## RNA polymerase II subunit B1 CTD phosphatase RTR1 (RTR1) in Saccharomyces cerevisiae

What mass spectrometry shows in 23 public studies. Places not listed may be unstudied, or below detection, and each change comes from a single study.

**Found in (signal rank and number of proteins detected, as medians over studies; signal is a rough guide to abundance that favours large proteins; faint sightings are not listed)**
  cultured cells: no. 2400 of 4000 (20 studies, middle half 1500 to 2600)

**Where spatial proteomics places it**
  cytosol: yeast cells

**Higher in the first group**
  Hsf1 depletion with Msn2/Msn4 deletion vs wild type, at 42 °C for 60 min — Saccharomyces cerevisiae cells — 1.5x (n=3)
  UPF3 deletion vs wild type — Saccharomyces cerevisiae cells — 2.5x (n=4)